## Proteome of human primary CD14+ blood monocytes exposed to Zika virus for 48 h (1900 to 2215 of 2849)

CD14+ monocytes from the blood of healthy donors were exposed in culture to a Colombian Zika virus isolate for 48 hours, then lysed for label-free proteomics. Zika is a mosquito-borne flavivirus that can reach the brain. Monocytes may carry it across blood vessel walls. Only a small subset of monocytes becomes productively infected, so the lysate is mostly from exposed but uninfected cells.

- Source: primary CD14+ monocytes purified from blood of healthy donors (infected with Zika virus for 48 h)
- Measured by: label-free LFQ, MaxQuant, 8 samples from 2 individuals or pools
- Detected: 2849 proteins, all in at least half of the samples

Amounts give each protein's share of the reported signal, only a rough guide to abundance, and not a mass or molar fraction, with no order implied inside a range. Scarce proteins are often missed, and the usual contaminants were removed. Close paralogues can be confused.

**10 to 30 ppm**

| Gene | Protein id | Protein |
| --- | --- | --- |
| ABHD11 | Q8NFV4 | sn-1-specific diacylglycerol lipase ABHD11 |
| ABRAXAS2 | Q15018 | BRISC complex subunit Abraxas 2 |
| ACBD3 | Q9H3P7 | Golgi resident protein GCP60 |
| ACIN1 | Q9UKV3 | Apoptotic chromatin condensation inducer in the nucleus |
| ACOT7 | O00154 | Cytosolic acyl coenzyme A thioester hydrolase |
| ACOT8 | O14734 | Acyl-coenzyme A thioesterase 8 |
| ACP2 | P11117 | Lysosomal acid phosphatase |
| ACP3 | P15309 | Prostatic acid phosphatase |
| ACSL5 | Q9ULC5 | Long-chain-fatty-acid--CoA ligase 5 |
| ADISSP | Q9GZN8 | Adipose-secreted signaling protein |
| ADRM1 | Q16186 | Proteasomal ubiquitin receptor ADRM1 |
| AHCYL2 | Q96HN2 | Adenosylhomocysteinase 3 |
| AKAP9 | Q99996 | A-kinase anchor protein 9 |
| ALB | P02768 | Albumin |
| ALDH1B1 | P30837 | Aldehyde dehydrogenase X, mitochondrial |
| ALDH7A1 | P49419 | Alpha-aminoadipic semialdehyde dehydrogenase |
| ALG1 | Q9BT22 | Chitobiosyldiphosphodolichol beta-mannosyltransferase |
| ALG6 | Q9Y672 | Dolichyl pyrophosphate Man9GlcNAc2 alpha-1,3-glucosyltransferase |
| AMPD2 | Q01433 | AMP deaminase 2 |
| ANO6 | Q4KMQ2 | Anoctamin-6 |
| APOBEC3C | Q9NRW3 | DNA dC->dU-editing enzyme APOBEC-3C |
| ARAF | P10398 | Serine/threonine-protein kinase A-Raf |
| ARHGAP26 | Q9UNA1 | Rho GTPase-activating protein 26 |
| ARL3 | P36405 | ADP-ribosylation factor-like protein 3 |
| ARSB | P15848 | Arylsulfatase B |
| ATP11A | P98196 | Phospholipid-transporting ATPase IH |
| ATP5MJ | P56378 | ATP synthase F(0) complex subunit j, mitochondrial |
| ATP6V0D2 | Q8N8Y2 | V-type proton ATPase subunit d 2 |
| AUP1 | Q9Y679 | Lipid droplet-regulating VLDL assembly factor AUP1 |
| BABAM2 | Q9NXR7 | BRISC and BRCA1-A complex member 2 |
| BOLA2 | Q9H3K6 | BolA-like protein 2 |
| BPNT1 | O95861 | 3'(2'),5'-bisphosphate nucleotidase 1 |
| BRI3BP | Q8WY22 | BRI3-binding protein |
| C9orf72 | Q96LT7 | Guanine nucleotide exchange factor C9orf72 |
| CARM1 | Q86X55 | Histone-arginine methyltransferase CARM1 |
| CARS1 | P49589 | Cysteine--tRNA ligase, cytoplasmic |
| CASP3 | P42574 | Caspase-3 |
| CASP4/CASP5 | P49662 | Caspase-4 |
| CAST | P20810 | Calpastatin |
| CCDC150 | Q8NCX0 | Coiled-coil domain-containing protein 150 |
| CD9 | P21926 | CD9 antigen |
| CDA | P32320 | Cytidine deaminase |
| CDK11A/CDK11B | Q9UQ88 | Cyclin-dependent kinase 11A |
| CDKN2AIP | Q9NXV6 | CDKN2A-interacting protein |
| CERT1 | Q9Y5P4 | Ceramide transfer protein |
| CHD4 | Q14839 | Chromodomain-helicase-DNA-binding protein 4 |
| CHMP7 | Q8WUX9 | Charged multivesicular body protein 7 |
| CHP1 | Q99653 | Calcineurin B homologous protein 1 |
| CLCN7 | P51798 | H(+)/Cl(-) exchange transporter 7 |
| CNOT9 | Q92600 | CCR4-NOT transcription complex subunit 9 |
| CNTRL | Q7Z7A1 | Centriolin |
| COMMD9 | Q9P000 | COMM domain-containing protein 9 |
| COX6B1 | P14854 | Cytochrome c oxidase subunit 6B1 |
| CPNE2 | Q96FN4 | Copine-2 |
| CPSF6 | Q16630 | Cleavage and polyadenylation specificity factor subunit 6 |
| CRAT | P43155 | Carnitine O-acetyltransferase |
| CSNK1A1/CSNK1A1L | P48729 | Casein kinase I isoform alpha |
| CTNND1 | O60716 | Catenin delta-1 |
| CUL1 | Q13616 | Cullin-1 |
| CWF19L1 | Q69YN2 | CWF19-like protein 1 |
| CYP20A1 | Q6UW02 | Cytochrome P450 20A1 |
| DAP3 | P51398 | Small ribosomal subunit protein mS29 |
| DCTN4 | Q9UJW0 | Dynactin subunit 4 |
| DDI2 | Q5TDH0 | Protein DDI1 homolog 2 |
| DDRGK1 | Q96HY6 | DDRGK domain-containing protein 1 |
| DEF6 | Q9H4E7 | Differentially expressed in FDCP 6 homolog |
| DGLUCY | Q7Z3D6 | D-glutamate cyclase, mitochondrial |
| DHRS7B | Q6IAN0 | Dehydrogenase/reductase SDR family member 7B |
| DHX29 | Q7Z478 | ATP-dependent RNA helicase DHX29 |
| DHX38 | Q92620 | Pre-mRNA-splicing factor ATP-dependent RNA helicase PRP16 |
| DIAPH2 | O60879 | Protein diaphanous homolog 2 |
| DNAJC10 | Q8IXB1 | DnaJ homolog subfamily C member 10 |
| DNAJC11 | Q9NVH1 | DnaJ homolog subfamily C member 11 |
| DNAJC8 | O75937 | DnaJ homolog subfamily C member 8 |
| DNPH1 | O43598 | 5-hydroxymethyl-dUMP N-hydrolase |
| DOCK10 | Q96BY6 | Dedicator of cytokinesis protein 10 |
| DRG2 | P55039 | Developmentally-regulated GTP-binding protein 2 |
| DTX3L | Q8TDB6 | E3 ubiquitin-protein ligase DTX3L |
| EDC4 | Q6P2E9 | Enhancer of mRNA-decapping protein 4 |
| EIF2B5 | Q13144 | Translation initiation factor eIF2B subunit epsilon |
| ELOVL1 | Q9BW60 | Very long chain fatty acid elongase 1 |
| ENOPH1 | Q9UHY7 | Enolase-phosphatase E1 |
| ERBIN | Q96RT1 | Erbin |
| EVL | Q9UI08 | Ena/VASP-like protein |
| EXOC2 | Q96KP1 | Exocyst complex component 2 |
| FAM114A2 | Q9NRY5 | Protein FAM114A2 |
| FDXR | P22570 | NADPH:adrenodoxin oxidoreductase, mitochondrial |
| FECH | P22830 | Ferrochelatase, mitochondrial |
| FGD2 | Q7Z6J4 | FYVE, RhoGEF and PH domain-containing protein 2 |
| FIBP | O43427 | Acidic fibroblast growth factor intracellular-binding protein |
| FIS1 | Q9Y3D6 | Mitochondrial fission 1 protein |
| FKBP8 | Q14318 | Peptidyl-prolyl cis-trans isomerase FKBP8 |
| FN3KRP | Q9HA64 | Ketosamine-3-kinase |
| FRMD8 | Q9BZ67 | FERM domain-containing protein 8 |
| FRYL | O94915 | Protein furry homolog-like |
| GABARAP/GABARAPL1 | O95166 | Gamma-aminobutyric acid receptor-associated protein |
| GAK | O14976 | Cyclin-G-associated kinase |
| GAPVD1 | Q14C86 | GTPase-activating protein and VPS9 domain-containing protein 1 |
| GCLC | P48506 | Glutamate--cysteine ligase catalytic subunit |
| GGA2 | Q9UJY4 | ADP-ribosylation factor-binding protein GGA2 |
| GLTP | Q9NZD2 | Glycolipid transfer protein |
| GNA14 | O95837 | Guanine nucleotide-binding protein subunit alpha-14 |
| GNAQ/GNA11 | P50148 | Guanine nucleotide-binding protein G(q) subunit alpha |
| GOLPH3 | Q9H4A6 | Golgi phosphoprotein 3 |
| GPD1L | Q8N335 | Glycerol-3-phosphate dehydrogenase 1-like protein |
| GPS1 | Q13098 | COP9 signalosome complex subunit 1 |
| GSTZ1 | O43708 | Maleylacetoacetate isomerase |
| GTF2I | P78347 | General transcription factor II-I |
| GTPBP1 | O00178 | GTP-binding protein 1 |
| GTPBP4 | Q9BZE4 | GTP-binding protein 4 |
| HECTD3 | Q5T447 | E3 ubiquitin-protein ligase HECTD3 |
| HIBADH | P31937 | 3-hydroxyisobutyrate dehydrogenase, mitochondrial |
| HLA-DQB1 | P01920 | HLA class II histocompatibility antigen, DQ beta 1 chain |
| HMOX2 | P30519 | Heme oxygenase 2 |
| HNRNPLL | Q8WVV9 | Heterogeneous nuclear ribonucleoprotein L-like |
| IDE | P14735 | Insulin-degrading enzyme |
| IGF2R | P11717 | Cation-independent mannose-6-phosphate receptor |
| IGFBP3 | P17936 | Insulin-like growth factor-binding protein 3 |
| IL1B | P01584 | Interleukin-1 beta |
| IMPA1 | P29218 | Inositol monophosphatase 1 |
| INPPL1 | O15357 | Phosphatidylinositol 3,4,5-trisphosphate 5-phosphatase 2 |
| INTS3 | Q68E01 | Integrator complex subunit 3 |
| IRF2BP2 | Q7Z5L9 | Interferon regulatory factor 2-binding protein 2 |
| JAGN1 | Q8N5M9 | Protein jagunal homolog 1 |
| KBTBD11 | O94819 | Kelch repeat and BTB domain-containing protein 11 |
| KDM1A | O60341 | Lysine-specific histone demethylase 1A |
| KIAA2012 | Q0VF49 | Uncharacterized protein KIAA2012 |
| KIAA2013 | Q8IYS2 | Uncharacterized protein KIAA2013 |
| KYAT3 | Q6YP21 | Kynurenine--oxoglutarate transaminase 3 |
| LANCL1 | O43813 | Glutathione S-transferase LANCL1 |
| LHPP | Q9H008 | Phospholysine phosphohistidine inorganic pyrophosphate phosphatase |
| LIG3 | P49916 | DNA ligase 3 |
| LILRA6/LILRB3 | Q6PI73 | Leukocyte immunoglobulin-like receptor subfamily A member 6 |
| LRCH4 | O75427 | Leucine-rich repeat and calponin homology domain-containing protein 4 |
| LRRC40 | Q9H9A6 | Leucine-rich repeat-containing protein 40 |
| LSS | P48449 | Lanosterol synthase |
| MAN2A1 | Q16706 | Alpha-mannosidase 2 |
| MAPKAPK2 | P49137 | MAP kinase-activated protein kinase 2 |
| MCM3 | P25205 | DNA replication licensing factor MCM3 |
| MCM5 | P33992 | DNA replication licensing factor MCM5 |
| MCM6 | Q14566 | DNA replication licensing factor MCM6 |
| MCM7 | P33993 | DNA replication licensing factor MCM7 |
| MCMBP | Q9BTE3 | Mini-chromosome maintenance complex-binding protein |
| MED14 | O60244 | Mediator of RNA polymerase II transcription subunit 14 |
| MEFV | O15553 | Pyrin |
| MOB4 | Q9Y3A3 | MOB-like protein phocein |
| MPC2 | O95563 | Mitochondrial pyruvate carrier 2 |
| MPV17 | P39210 | Mitochondrial inner membrane protein Mpv17 |
| MRI1 | Q9BV20 | Methylthioribose-1-phosphate isomerase |
| MROH1 | Q8NDA8 | Maestro heat-like repeat-containing protein family member 1 |
| MRPL37 | Q9BZE1 | Large ribosomal subunit protein mL37 |
| MRPL44 | Q9H9J2 | Large ribosomal subunit protein mL44 |
| MRPS27 | Q92552 | Small ribosomal subunit protein mS27 |
| MRPS34 | P82930 | Small ribosomal subunit protein mS34 |
| MSRA | Q9UJ68 | Mitochondrial peptide methionine sulfoxide reductase |
| MT-ND1 | P03886 | NADH-ubiquinone oxidoreductase chain 1 |
| MT-ND5 | P03915 | NADH-ubiquinone oxidoreductase chain 5 |
| MTAP | Q13126 | S-methyl-5'-thioadenosine phosphorylase |
| MTMR14 | Q8NCE2 | Phosphatidylinositol-3,5-bisphosphate 3-phosphatase MTMR14 |
| MTMR6 | Q9Y217 | Phosphatidylinositol-3,5-bisphosphate 3-phosphatase MTMR6 |
| MTREX | P42285 | Exosome RNA helicase MTR4 |
| MYO1C | O00159 | Unconventional myosin-Ic |
| NADK2 | Q4G0N4 | NAD kinase 2, mitochondrial |
| NAE1 | Q13564 | NEDD8-activating enzyme E1 regulatory subunit |
| NDUFA4 | O00483 | Cytochrome c oxidase subunit NDUFA4 |
| NDUFS4 | O43181 | NADH dehydrogenase [ubiquinone] iron-sulfur protein 4, mitochondrial |
| NDUFS6 | O75380 | NADH dehydrogenase [ubiquinone] iron-sulfur protein 6, mitochondrial |
| NDUFS7 | O75251 | NADH dehydrogenase [ubiquinone] iron-sulfur protein 7, mitochondrial |
| NELFB | Q8WX92 | Negative elongation factor B |
| NLRX1 | Q86UT6 | NLR family member X1 |
| NMI | Q13287 | N-myc-interactor |
| NMNAT1 | Q9HAN9 | Nicotinamide/nicotinic acid mononucleotide adenylyltransferase 1 |
| NPL | Q9BXD5 | N-acetylneuraminate lyase |
| NPLOC4 | Q8TAT6 | Nuclear protein localization protein 4 homolog |
| NPTN | Q9Y639 | Neuroplastin |
| NRDC | O43847 | Nardilysin |
| NSFL1C | Q9UNZ2 | NSFL1 cofactor p47 |
| NUCB2 | P80303 | Nucleobindin-2 |
| NUDCD1 | Q96RS6 | NudC domain-containing protein 1 |
| NUDT16 | Q96DE0 | U8 snoRNA-decapping enzyme |
| NUP37 | Q8NFH4 | Nucleoporin Nup37 |
| NUP50 | Q9UKX7 | Nuclear pore complex protein Nup50 |
| NUP58 | Q9BVL2 | Nucleoporin p58/p45 |
| NUP62 | P37198 | Nuclear pore glycoprotein p62 |
| NUP88 | Q99567 | Nuclear pore complex protein Nup88 |
| OCIAD1 | Q9NX40 | OCIA domain-containing protein 1 |
| OSBP | P22059 | Oxysterol-binding protein 1 |
| OSGEP | Q9NPF4 | tRNA N6-adenosine threonylcarbamoyltransferase |
| PABPC4 | Q13310 | Polyadenylate-binding protein 4 |
| PACS1 | Q6VY07 | Phosphofurin acidic cluster sorting protein 1 |
| PARP4 | Q9UKK3 | Protein mono-ADP-ribosyltransferase PARP4 |
| PAXX | Q9BUH6 | Protein PAXX |
| PCCA | P05165 | Propionyl-CoA carboxylase alpha chain, mitochondrial |
| PDCD10 | Q9BUL8 | Programmed cell death protein 10 |
| PDLIM5 | Q96HC4 | PDZ and LIM domain protein 5 |
| PDPR | Q8NCN5 | Pyruvate dehydrogenase phosphatase regulatory subunit, mitochondrial |
| PGAM5 | Q96HS1 | Serine/threonine-protein phosphatase PGAM5, mitochondrial |
| PGRMC2 | O15173 | Membrane-associated progesterone receptor component 2 |
| PHKB | Q93100 | Phosphorylase b kinase regulatory subunit beta |
| PIGS | Q96S52 | GPI-anchor transamidase component PIGS |
| PLA2G4A | P47712 | Cytosolic phospholipase A2 |
| PLAA | Q9Y263 | Phospholipase A-2-activating protein |
| PLXNC1 | O60486 | Plexin-C1 |
| PML | P29590 | Protein PML |
| PNKD | Q8N490 | Probable thioesterase PNKD |
| PNPT1 | Q8TCS8 | Polyribonucleotide nucleotidyltransferase 1, mitochondrial |
| POFUT1 | Q9H488 | GDP-fucose protein O-fucosyltransferase 1 |
| POGLUT1 | Q8NBL1 | Protein O-glucosyltransferase 1 |
| PPP1R18 | Q6NYC8 | Phostensin |
| PPP4C | P60510 | Serine/threonine-protein phosphatase 4 catalytic subunit |
| PRAM1 | Q96QH2 | PML-RARA-regulated adapter molecule 1 |
| PRPSAP2 | O60256 | Phosphoribosyl pyrophosphate synthase-associated protein 2 |
| PRRC1 | Q96M27 | Protein PRRC1 |
| PSIP1 | O75475 | PC4 and SFRS1-interacting protein |
| PTCD3 | Q96EY7 | Small ribosomal subunit protein mS39 |
| PTGES | O14684 | Prostaglandin E synthase |
| PTPN9 | P43378 | Tyrosine-protein phosphatase non-receptor type 9 |
| PUS1 | Q9Y606 | Pseudouridylate synthase 1 homolog |
| PXN | P49023 | Paxillin |
| RAB11FIP1 | Q6WKZ4 | Rab11 family-interacting protein 1 |
| RAB31 | Q13636 | Ras-related protein Rab-31 |
| RAB4B | P61018 | Ras-related protein Rab-4B |
| RABGGTA | Q92696 | Geranylgeranyl transferase type-2 subunit alpha |
| RAD23A | P54725 | UV excision repair protein RAD23 homolog A |
| RANBP2 | P49792 | E3 SUMO-protein ligase RanBP2 |
| RBM25 | P49756 | RNA-binding protein 25 |
| RBM47 | A0AV96 | RNA-binding protein 47 |
| RHOT2 | Q8IXI1 | Mitochondrial Rho GTPase 2 |
| RIGI | O95786 | Antiviral innate immune response receptor RIG-I |
| RIT1 | Q92963 | GTP-binding protein Rit1 |
| RMDN1 | Q96DB5 | Regulator of microtubule dynamics protein 1 |
| RNASEH2B | Q5TBB1 | Ribonuclease H2 subunit B |
| ROCK1 | Q13464 | Rho-associated protein kinase 1 |
| RPL29 | P47914 | Large ribosomal subunit protein eL29 |
| SCRN1 | Q12765 | Secernin-1 |
| SCYL1 | Q96KG9 | N-terminal kinase-like protein |
| SEC16A | O15027 | Protein transport protein Sec16A |
| SEC24B | O95487 | Protein transport protein Sec24B |
| SETD3 | Q86TU7 | Actin-histidine N-methyltransferase |
| SF3B4 | Q15427 | Splicing factor 3B subunit 4 |
| SGK3 | Q96BR1 | Serine/threonine-protein kinase Sgk3 |
| SKIC2 | Q15477 | Superkiller complex protein 2 |
| SKIC3 | Q6PGP7 | Superkiller complex protein 3 |
| SLC15A4 | Q8N697 | Solute carrier family 15 member 4 |
| SLIRP | Q9GZT3 | SRA stem-loop-interacting RNA-binding protein, mitochondrial |
| SMARCB1 | Q12824 | SWI/SNF-related matrix-associated actin-dependent regulator of chromatin subfamily B member 1 |
| SMARCC2 | Q8TAQ2 | SWI/SNF complex subunit SMARCC2 |
| SNRPG/SNRPGP15 | P62308 | Small nuclear ribonucleoprotein G |
| SNTB1 | Q13884 | Beta-1-syntrophin |
| SPI1 | P17947 | Transcription factor PU.1 |
| SPPL2A | Q8TCT8 | Signal peptide peptidase-like 2A |
| SPTLC2 | O15270 | Serine palmitoyltransferase 2 |
| SQSTM1 | Q13501 | Sequestosome-1 |
| SRGAP2/SRGAP1 | O75044 | SLIT-ROBO Rho GTPase-activating protein 2 |
| SRP54 | P61011 | Signal recognition particle subunit SRP54 |
| STAT5A | P42229 | Signal transducer and activator of transcription 5A |
| STIM1 | Q13586 | Stromal interaction molecule 1 |
| STRN | O43815 | Striatin |
| STX12 | Q86Y82 | Syntaxin-12 |
| TBC1D15 | Q8TC07 | TBC1 domain family member 15 |
| TBC1D2 | Q9BYX2 | TBC1 domain family member 2A |
| TBK1 | Q9UHD2 | Serine/threonine-protein kinase TBK1 |
| TBRG4 | Q969Z0 | FAST kinase domain-containing protein 4 |
| TGFBI | Q15582 | Transforming growth factor-beta-induced protein ig-h3 |
| THOP1 | P52888 | Thimet oligopeptidase |
| THUMPD1 | Q9NXG2 | THUMP domain-containing protein 1 |
| TIGAR | Q9NQ88 | Fructose-2,6-bisphosphatase TIGAR |
| TIMM50 | Q3ZCQ8 | Mitochondrial import inner membrane translocase subunit TIM50 |
| TK2 | O00142 | Thymidine kinase 2, mitochondrial |
| TMED1 | Q13445 | Transmembrane emp24 domain-containing protein 1 |
| TMEM14C | Q9P0S9 | Transmembrane protein 14C |
| TMEM165 | Q9HC07 | Putative divalent cation/proton antiporter TMEM165 |
| TNPO2 | O14787 | Transportin-2 |
| TNS3 | Q68CZ2 | Tensin-3 |
| TOR1B | O14657 | Torsin-1B |
| TOR2A | Q5JU69 | Torsin-2A |
| TP53RK | Q96S44 | EKC/KEOPS complex subunit TP53RK |
| TRADD | Q15628 | Tumor necrosis factor receptor type 1-associated DEATH domain protein |
| TRAF1 | Q13077 | TNF receptor-associated factor 1 |
| TRAP1 | Q12931 | Heat shock protein 75 kDa, mitochondrial |
| TRAPPC4 | Q9Y296 | Trafficking protein particle complex subunit 4 |
| TREX1 | Q9NSU2 | Three-prime repair exonuclease 1 |
| TRMT10C | Q7L0Y3 | tRNA methyltransferase 10 homolog C |
| TRRAP | Q9Y4A5 | Transformation/transcription domain-associated protein |
| TSNAX | Q99598 | Translin-associated protein X |
| TSR1 | Q2NL82 | Pre-rRNA-processing protein TSR1 homolog |
| UBA3 | Q8TBC4 | NEDD8-activating enzyme E1 catalytic subunit |
| UBA5 | Q9GZZ9 | Ubiquitin-like modifier-activating enzyme 5 |
| UBE2L6 | O14933 | Ubiquitin/ISG15-conjugating enzyme E2 L6 |
| UBE2Z | Q9H832 | Ubiquitin-conjugating enzyme E2 Z |
| UBQLN1 | Q9UMX0 | Ubiquilin-1 |
| UBXN6 | Q9BZV1 | UBX domain-containing protein 6 |
| UFD1 | Q92890 | Ubiquitin recognition factor in ER-associated degradation protein 1 |
| UGDH | O60701 | UDP-glucose 6-dehydrogenase |
| UQCR10 | Q9UDW1 | Cytochrome b-c1 complex subunit 9 |
| USP10 | Q14694 | Ubiquitin carboxyl-terminal hydrolase 10 |
| USP24 | Q9UPU5 | Ubiquitin carboxyl-terminal hydrolase 24 |
| USP4 | Q13107 | Ubiquitin carboxyl-terminal hydrolase 4 |
| VKORC1 | Q9BQB6 | Vitamin K epoxide reductase complex subunit 1 |
| VPS25 | Q9BRG1 | Vacuolar protein-sorting-associated protein 25 |
| VPS26B | Q4G0F5 | Vacuolar protein sorting-associated protein 26B |
| VPS33B | Q9H267 | Vacuolar protein sorting-associated protein 33B |
| VPS41 | P49754 | Vacuolar protein sorting-associated protein 41 homolog |
| VPS45 | Q9NRW7 | Vacuolar protein sorting-associated protein 45 |
| VPS53 | Q5VIR6 | Vacuolar protein sorting-associated protein 53 homolog |
| WBP2 | Q969T9 | WW domain-binding protein 2 |
| WDR11 | Q9BZH6 | WD repeat-containing protein 11 |
| WDR26 | Q9H7D7 | WD repeat-containing protein 26 |
| WDR37 | Q9Y2I8 | WD repeat-containing protein 37 |
| WIPF1 | O43516 | WAS/WASL-interacting protein family member 1 |
| XRCC4 | Q13426 | DNA repair protein XRCC4 |
| YIF1B | Q5BJH7 | Protein YIF1B |
| YKT6 | O15498 | Synaptobrevin homolog YKT6 |
| YTHDF1/YTHDF3/YTHDF2 | Q9BYJ9 | YTH domain-containing family protein 1 |
| ZC3HAV1 | Q7Z2W4 | Zinc finger CCCH-type antiviral protein 1 |
| ZZEF1 | O43149 | Zinc finger ZZ-type and EF-hand domain-containing protein 1 |